== NCU09378 – DNA-directed RNA polymerase II polypeptide, Neurospora crassa [Q7SCW6] ==

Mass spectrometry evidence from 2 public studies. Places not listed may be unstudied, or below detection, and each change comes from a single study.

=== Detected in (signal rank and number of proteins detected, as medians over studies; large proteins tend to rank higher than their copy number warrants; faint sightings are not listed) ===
conidia: no. 1600 of 3600 (1 study)
mycelium: no. 2100 of 3600 (1 study)
cultured cells: no. 1800 of 2800 (1 study)